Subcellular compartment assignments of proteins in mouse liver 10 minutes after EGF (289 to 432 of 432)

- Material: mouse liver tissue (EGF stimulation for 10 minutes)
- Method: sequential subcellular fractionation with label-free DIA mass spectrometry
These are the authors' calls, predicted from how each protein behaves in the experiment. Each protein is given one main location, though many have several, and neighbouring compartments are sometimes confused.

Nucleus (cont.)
Gene,Description
Smarca5,SWI/SNF-related matrix-associated actin-dependent regulator of chromatin subfamily A member 5
Smarcc1,SWI/SNF complex subunit SMARCC1
Snu13,NHP2-like protein 1
Thoc1,THO complex subunit 1

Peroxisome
Symbol,Protein name
Acot8,Acyl-coenzyme A thioesterase 8
Acox1,Peroxisomal acyl-coenzyme A oxidase 1
Acox3,Peroxisomal acyl-coenzyme A oxidase 3
Agps,"Alkyldihydroxyacetonephosphate synthase, peroxisomal"
Crot,Peroxisomal carnitine O-octanoyltransferase
Decr2,"Peroxisomal 2,4-dienoyl-CoA reductase [(3E)-enoyl-CoA-producing]"
Ehhadh,Peroxisomal bifunctional enzyme
Hsd17b4,Peroxisomal multifunctional enzyme type 2
Lonp2,"Lon protease homolog 2, peroxisomal"
Pecr,Peroxisomal trans-2-enoyl-CoA reductase
Pex1,Peroxisomal ATPase PEX1
Pex14,Peroxisomal membrane protein PEX14
Pex6,Peroxisomal ATPase PEX6
Phyh,"Phytanoyl-CoA dioxygenase, peroxisomal"
Pxmp2,Peroxisomal membrane protein 2
Pxmp4,Peroxisomal membrane protein 4
Slc25a17,Peroxisomal membrane protein PMP34

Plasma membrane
Gene,Description
Adam17,Disintegrin and metalloproteinase domain-containing protein 17
Atp1a1,Sodium/potassium-transporting ATPase subunit alpha-1
Atp1b1,Sodium/potassium-transporting ATPase subunit beta-1
Bcam,Basal cell adhesion molecule
Cd151,CD151 antigen
Cdh2,Cadherin-2
Cnp,"2',3'-cyclic-nucleotide 3'-phosphodiesterase"
Ctnnb1,Catenin beta-1
Flot1,Flotillin-1
Flot2,Flotillin-2
Gnai3,Guanine nucleotide-binding protein G(i) subunit alpha-3
Icam1,Intercellular adhesion molecule 1
Itga5,Integrin alpha-5
Itga6,Integrin alpha-6
Itgb1,Integrin beta-1
Itgb5,Integrin beta-5
Lnpep,Leucyl-cystinyl aminopeptidase
Mrc2,C-type mannose receptor 2
Myadm,Myeloid-associated differentiation marker
Nectin2,Nectin-2
Nptn,Neuroplastin
Nrp1,Neuropilin-1
Nt5e,5'-nucleotidase
Pkp4,Plakophilin-4
Plp2,Proteolipid protein 2
Plxna1,Plexin-A1
Ralb,Ras-related protein Ral-B
Rhog,Rho-related GTP-binding protein RhoG
Snap23,Synaptosomal-associated protein 23
Stom,Stomatin
Stx4,Syntaxin-4
Tmem51,Transmembrane protein 51

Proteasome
Gene,Description
Psma1,Proteasome subunit alpha type-1
Psma2,Proteasome subunit alpha type-2
Psma4,Proteasome subunit alpha type-4
Psma5,Proteasome subunit alpha type-5
Psma6,Proteasome subunit alpha type-6
Psma7,Proteasome subunit alpha type-7
Psmb1,Proteasome subunit beta type-1
Psmb2,Proteasome subunit beta type-2
Psmb3,Proteasome subunit beta type-3
Psmb4,Proteasome subunit beta type-4
Psmb6,Proteasome subunit beta type-6
Psmb7,Proteasome subunit beta type-7
Psmb8,Proteasome subunit beta type-8
Psmc1,26S proteasome regulatory subunit 4
Psmc2,26S proteasome regulatory subunit 7
Psmc4,26S proteasome regulatory subunit 6B
Psmd1,26S proteasome non-ATPase regulatory subunit 1
Psmd11,26S proteasome non-ATPase regulatory subunit 11
Psmd12,26S proteasome non-ATPase regulatory subunit 12
Psmd13,26S proteasome non-ATPase regulatory subunit 13
Psmd14,26S proteasome non-ATPase regulatory subunit 14
Psmd2,26S proteasome non-ATPase regulatory subunit 2
Psmd3,26S proteasome non-ATPase regulatory subunit 3
Psmd4,26S proteasome non-ATPase regulatory subunit 4
Psmd6,26S proteasome non-ATPase regulatory subunit 6
Psmd7,26S proteasome non-ATPase regulatory subunit 7
Psmd8,26S proteasome non-ATPase regulatory subunit 8
Psme1,Proteasome activator complex subunit 1
Psme2,Proteasome activator complex subunit 2
Psme3,Proteasome activator complex subunit 3

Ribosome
Gene,Description,Note
Rpl10,Large ribosomal subunit protein uL16,
Rpl10a,Large ribosomal subunit protein uL1,
Rpl12,Large ribosomal subunit protein uL11,
Rpl13,Large ribosomal subunit protein eL13,
Rpl14,Large ribosomal subunit protein eL14,
Rpl15,Large ribosomal subunit protein eL15,
Rpl18,Large ribosomal subunit protein eL18,
Rpl18a,Large ribosomal subunit protein eL20,
Rpl19,Large ribosomal subunit protein eL19,
Rpl21,Large ribosomal subunit protein eL21,
Rpl22,Large ribosomal subunit protein eL22,
Rpl23,Large ribosomal subunit protein uL14,
Rpl23a,Large ribosomal subunit protein uL23,
Rpl24,Large ribosomal subunit protein eL24,
Rpl27,Large ribosomal subunit protein eL27,
Rpl27a,Large ribosomal subunit protein uL15,
Rpl28,Large ribosomal subunit protein eL28,
Rpl3,Large ribosomal subunit protein uL3,
Rpl30,Large ribosomal subunit protein eL30,
Rpl31,Large ribosomal subunit protein eL31,
Rpl32,Large ribosomal subunit protein eL32,
Rpl34,Large ribosomal subunit protein eL34,
Rpl35,Large ribosomal subunit protein uL29,
Rpl35a,Large ribosomal subunit protein eL33,
Rpl36,Large ribosomal subunit protein eL36,
Rpl37a,Large ribosomal subunit protein eL43,
Rpl38,Large ribosomal subunit protein eL38,
Rpl4,Large ribosomal subunit protein uL4,
Rpl5,Large ribosomal subunit protein uL18,
Rpl6,Large ribosomal subunit protein eL6,
Rpl7,Large ribosomal subunit protein uL30,
Rpl7a,Large ribosomal subunit protein eL8,
Rpl8,Large ribosomal subunit protein uL2,
Rpl9,Large ribosomal subunit protein uL6,
Rplp0,Large ribosomal subunit protein uL10,
Rplp2,Large ribosomal subunit protein P2,
Rps11,Small ribosomal subunit protein uS17,
Rps12,Small ribosomal subunit protein eS12,UniProt's location: nucleus and nucleolus
Rps13,Small ribosomal subunit protein uS15,
Rps14,Small ribosomal subunit protein uS11,
Rps15,Small ribosomal subunit protein uS19,
Rps15a,Small ribosomal subunit protein uS8,
Rps16,Small ribosomal subunit protein uS9,
Rps19,Small ribosomal subunit protein eS19,
Rps2,Small ribosomal subunit protein uS5,
Rps20,Small ribosomal subunit protein uS10,
Rps21,Small ribosomal subunit protein eS21,
Rps23,Small ribosomal subunit protein uS12,
Rps25,Small ribosomal subunit protein eS25,
Rps26,Small ribosomal subunit protein eS26,
Rps27,Small ribosomal subunit protein eS27,
Rps28,Small ribosomal subunit protein eS28,
Rps29,Small ribosomal subunit protein uS14,
Rps3,Small ribosomal subunit protein uS3,
Rps3a,Small ribosomal subunit protein eS1,
Rps4x,Small ribosomal subunit protein eS4,
Rps5,Small ribosomal subunit protein uS7,
Rps6,Small ribosomal subunit protein eS6,
Rps8,Small ribosomal subunit protein eS8,
Rps9,Small ribosomal subunit protein uS4,
Rpsa,Small ribosomal subunit protein uS2,